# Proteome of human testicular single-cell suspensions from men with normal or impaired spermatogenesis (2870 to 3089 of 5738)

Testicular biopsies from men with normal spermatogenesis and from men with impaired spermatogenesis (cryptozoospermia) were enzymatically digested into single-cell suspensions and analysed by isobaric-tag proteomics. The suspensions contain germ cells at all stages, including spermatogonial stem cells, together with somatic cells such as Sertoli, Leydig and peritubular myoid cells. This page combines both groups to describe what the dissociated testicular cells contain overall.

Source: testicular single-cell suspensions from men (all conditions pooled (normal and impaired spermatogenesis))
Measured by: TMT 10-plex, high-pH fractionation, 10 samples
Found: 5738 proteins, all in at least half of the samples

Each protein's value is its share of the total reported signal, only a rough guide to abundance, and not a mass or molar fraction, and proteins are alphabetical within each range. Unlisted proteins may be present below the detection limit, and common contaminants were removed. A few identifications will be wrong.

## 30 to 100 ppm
ACTRT3 – Actin-related protein T3
AP3S1 – AP-3 complex subunit sigma-1
APIP – Methylthioribulose-1-phosphate dehydratase
APOOL – MICOS complex subunit MIC27
ARF6 – ADP-ribosylation factor 6
ARFIP2 – Arfaptin-2
ARHGAP10 – Rho GTPase-activating protein 10
ARHGAP5 – Rho GTPase-activating protein 5
ARID1A – AT-rich interactive domain-containing protein 1A
ASPSCR1 – Tether containing UBX domain for GLUT4
ASZ1 – Ankyrin repeat, SAM and basic leucine zipper domain-containing protein 1
ATG16L1 – Autophagy-related protein 16-1
ATP5F1D – ATP synthase F(1) complex subunit delta, mitochondrial
ATP6AP1 – V-type proton ATPase subunit S1
BAX – Apoptosis regulator BAX
BCKDHA – 2-oxoisovalerate dehydrogenase subunit alpha, mitochondrial
BIN1 – Myc box-dependent-interacting protein 1
BPGM – Bisphosphoglycerate mutase
BUB1 – Mitotic checkpoint serine/threonine-protein kinase BUB1
CAMK2G/CAMK2B – Calcium/calmodulin-dependent protein kinase type II subunit gamma
CASC3 – Protein CASC3
CBR3 – Carbonyl reductase [NADPH] 3
CCDC117 – Coiled-coil domain-containing protein 117
CCDC51 – Mitochondrial potassium channel
CCNYL1 – Cyclin-Y-like protein 1
CCZ1/CCZ1B – Vacuolar fusion protein CCZ1 homolog
CETN2 – Centrin-2
CHD1L – Chromodomain-helicase-DNA-binding protein 1-like
CHDH – Choline dehydrogenase, mitochondrial
CHMP4A – Charged multivesicular body protein 4a
CHMP5 – Charged multivesicular body protein 5
CHTOP – Chromatin target of PRMT1 protein
CISD2 – CDGSH iron-sulfur domain-containing protein 2
CLPB – Mitochondrial disaggregase
CLTB – Clathrin light chain B
CNNM3 – Metal transporter CNNM3
COMMD4 – COMM domain-containing protein 4
COPS6 – COP9 signalosome complex subunit 6
CREM – cAMP-responsive element modulator
CRKL – Crk-like protein
CTBP1 – C-terminal-binding protein 1
CTSB – Cathepsin B
DARS2 – Aspartate--tRNA ligase, mitochondrial
DBN1 – Drebrin
DCXR – L-xylulose reductase
DEF6 – Differentially expressed in FDCP 6 homolog
DENR – Density-regulated protein
DHRS11 – Dehydrogenase/reductase SDR family member 11
DLG1 – Disks large homolog 1
DMAP1 – DNA methyltransferase 1-associated protein 1
DNAAF1 – Dynein axonemal assembly factor 1
DNAJC5 – DnaJ homolog subfamily C member 5
DNAL1 – Dynein axonemal light chain 1
DPYD – Dihydropyrimidine dehydrogenase [NADP(+)]
DRG2 – Developmentally-regulated GTP-binding protein 2
DYNLRB2 – Dynein light chain roadblock-type 2
ECE1 – Endothelin-converting enzyme 1
EDRF1 – Erythroid differentiation-related factor 1
EIF4H – Eukaryotic translation initiation factor 4H
ELOA – Elongin-A
ELP2 – Elongator complex protein 2
ENDOD1 – Endonuclease domain-containing 1 protein
ENOPH1 – Enolase-phosphatase E1
ERI1 – 3'-5' exoribonuclease 1
EXOC6 – Exocyst complex component 6
EXOSC6 – Exosome complex component MTR3
EXOSC7 – Exosome complex component RRP42
FAM136A – Protein FAM136A
FAM91A1 – Protein FAM91A1
FER – Tyrosine-protein kinase Fer
FLOT2 – Flotillin-2
FTL – Ferritin light chain
GCC1 – GRIP and coiled-coil domain-containing protein 1
GCLM – Glutamate--cysteine ligase regulatory subunit
GNG12 – Guanine nucleotide-binding protein G(I)/G(S)/G(O) subunit gamma-12
GTF2H1 – General transcription factor IIH subunit 1
GUK1 – Guanylate kinase
GYS1 – Glycogen [starch] synthase, muscle
H2AX – Histone H2AX
HACD3 – Very-long-chain (3R)-3-hydroxyacyl-CoA dehydratase 3
HINT2 – Adenosine 5'-monophosphoramidase HINT2
HK2 – Hexokinase-2
HLA-B – HLA class I histocompatibility antigen, B alpha chain
HLA-DRB1 – HLA class II histocompatibility antigen, DRB1 beta chain
HMOX1 – Heme oxygenase 1
HNRNPH2 – Heterogeneous nuclear ribonucleoprotein H2
HPF1 – Histone PARylation factor 1
HSPA12B – Heat shock 70 kDa protein 12B
IAH1 – Isoamyl acetate-hydrolyzing esterase 1 homolog
IFIT5 – Interferon-induced protein with tetratricopeptide repeats 5
IFT70A/IFT70B – Intraflagellar transport protein 70A
IGHG1 – Immunoglobulin heavy constant gamma 1
IMPACT – Protein IMPACT
INPP5B – Type II inositol 1,4,5-trisphosphate 5-phosphatase
INTS1 – Integrator complex subunit 1
INTS14 – Integrator complex subunit 14
IPO8 – Importin-8
ISCA2 – Iron-sulfur cluster assembly 2 homolog, mitochondrial
ISCU – Iron-sulfur cluster assembly enzyme ISCU
ITCH – E3 ubiquitin-protein ligase Itchy homolog
ITPRID2 – Protein ITPRID2
JAM2 – Junctional adhesion molecule B
KIAA1143 – Uncharacterized protein KIAA1143
KIF20B – Kinesin-like protein KIF20B
KIF22 – Kinesin-like protein KIF22
KRR1 – KRR1 small subunit processome component homolog
LMO7 – LIM domain only protein 7
LRCH4 – Leucine-rich repeat and calponin homology domain-containing protein 4
LRRC36 – Leucine-rich repeat-containing protein 36
MAGEC1 – Melanoma-associated antigen C1
MAP2K1 – Dual specificity mitogen-activated protein kinase kinase 1
MAPT – Microtubule-associated protein tau
MBD1 – Methyl-CpG-binding domain protein 1
MMS19 – MMS19 nucleotide excision repair protein homolog
MRPL1 – Large ribosomal subunit protein uL1m
MYCBPAP – MYCBP-associated protein
NDC80 – Kinetochore protein NDC80 homolog
NDRG3 – Protein NDRG3
NDRG4 – Protein NDRG4
NDUFB3 – NADH dehydrogenase [ubiquinone] 1 beta subcomplex subunit 3
NDUFB6 – NADH dehydrogenase [ubiquinone] 1 beta subcomplex subunit 6
NECAP2 – Adaptin ear-binding coat-associated protein 2
NEPRO – Nucleolus and neural progenitor protein
NFYC – Nuclear transcription factor Y subunit gamma
NHP2 – H/ACA ribonucleoprotein complex subunit 2
NKIRAS1 – NF-kappa-B inhibitor-interacting Ras-like protein 1
NMD3 – 60S ribosomal export protein NMD3
NOVA2/NOVA1 – RNA-binding protein Nova-2
NRBP1 – Nuclear receptor-binding protein
NUDT3 – Diphosphoinositol polyphosphate phosphohydrolase 1
NUP160 – Nuclear pore complex protein Nup160
NUP43 – Nucleoporin Nup43
NXN – Nucleoredoxin
ODAD2 – Outer dynein arm-docking complex subunit 2
ODR4 – Protein odr-4 homolog
OSBPL11 – Oxysterol-binding protein-related protein 11
OTUB2 – Ubiquitin thioesterase OTUB2
OTUD6A – OTU domain-containing protein 6A
OXA1L – Mitochondrial inner membrane protein OXA1L
PACRGL – PACRG-like protein
PALM2AKAP2 – PALM2-AKAP2 fusion protein
PDE6D – Retinal rod rhodopsin-sensitive cGMP 3',5'-cyclic phosphodiesterase subunit delta
PEA15 – Astrocytic phosphoprotein PEA-15
PELO – Protein pelota homolog
PEX19 – Peroxisomal biogenesis factor 19
PEX3 – Peroxisomal biogenesis factor 3
PI4K2A – Phosphatidylinositol 4-kinase type 2-alpha
PLD3 – 5'-3' exonuclease PLD3
PLEKHG4 – Puratrophin-1
PLEKHM2 – Pleckstrin homology domain-containing family M member 2
PLIN2 – Perilipin-2
PNP – Purine nucleoside phosphorylase
PON3 – Serum paraoxonase/lactonase 3
PSMD10 – 26S proteasome non-ATPase regulatory subunit 10
PTK7 – Inactive tyrosine-protein kinase 7
PTPN12 – Tyrosine-protein phosphatase non-receptor type 12
RAB28 – Ras-related protein Rab-28
RGPD2/RGPD1 – RANBP2-like and GRIP domain-containing protein 2
RPL22 – Large ribosomal subunit protein eL22
RPS12 – Small ribosomal subunit protein eS12
S100A16 – Protein S100-A16
SAYSD1 – SAYSvFN domain-containing protein 1
SCAMP3 – Secretory carrier-associated membrane protein 3
SCARB1 – Scavenger receptor class B member 1
SDF2L1 – Stromal cell-derived factor 2-like protein 1
SDR39U1 – Epimerase family protein SDR39U1
SEC24B – Protein transport protein Sec24B
SEC62 – Translocation protein SEC62
SERPINE2 – Glia-derived nexin
SF3B4 – Splicing factor 3B subunit 4
SHMT1 – Serine hydroxymethyltransferase, cytosolic
SHOC2 – Leucine-rich repeat protein SHOC-2
SIX6OS1 – Protein SIX6OS1
SKIC2 – Superkiller complex protein 2
SLAIN2 – SLAIN motif-containing protein 2
SLC25A17 – Peroxisomal membrane protein PMP34
SLC27A1 – Long-chain fatty acid transport protein 1
SNX9 – Sorting nexin-9
SP100 – Nuclear autoantigen Sp-100
SPANXC/SPANXD – Sperm protein associated with the nucleus on the X chromosome C
SRP9 – Signal recognition particle 9 kDa protein
SRSF10 – Serine/arginine-rich splicing factor 10
SRSF7 – Serine/arginine-rich splicing factor 7
STAT6 – Signal transducer and activator of transcription 6
STK26 – Serine/threonine-protein kinase 26
STRN4 – Striatin-4
STX4 – Syntaxin-4
STX8 – Syntaxin-8
TAP1 – Antigen peptide transporter 1
TBC1D10B – TBC1 domain family member 10B
TM9SF4 – Transmembrane 9 superfamily member 4
TMEM205 – Transmembrane protein 205
TMEM87A – Transmembrane protein 87A
TOM1 – Target of Myb1 membrane trafficking protein
TOR1AIP2 – Torsin-1A-interacting protein 2
TPPP3 – Tubulin polymerization-promoting protein family member 3
TRRAP – Transformation/transcription domain-associated protein
TSC2 – Tuberin
TTN – Titin
TUBA8 – Tubulin alpha-8 chain
TUBGCP6 – Gamma-tubulin complex component 6
TXNDC17 – Thioredoxin domain-containing protein 17
TXNRD2 – Thioredoxin reductase 2, mitochondrial
UBAP2 – Ubiquitin-associated protein 2
UBE2D2 – Ubiquitin-conjugating enzyme E2 D2
UBE4B – Ubiquitin conjugation factor E4 B
USP40 – Ubiquitin carboxyl-terminal hydrolase 40
VPS11 – Vacuolar protein sorting-associated protein 11 homolog
WARS2 – Tryptophan--tRNA ligase, mitochondrial
WASHC4 – WASH complex subunit 4
WASHC5 – WASH complex subunit 5
WDHD1 – WD repeat and HMG-box DNA-binding protein 1
WDR13 – WD repeat-containing protein 13
WDR70 – WD repeat-containing protein 70
WIPF3 – WAS/WASL-interacting protein family member 3
WIPI2 – WD repeat domain phosphoinositide-interacting protein 2
ZMPSTE24 – CAAX prenyl protease 1 homolog
ZNF326 – DBIRD complex subunit ZNF326
ZNF346 – Zinc finger protein 346
ZNF800 – Zinc finger protein 800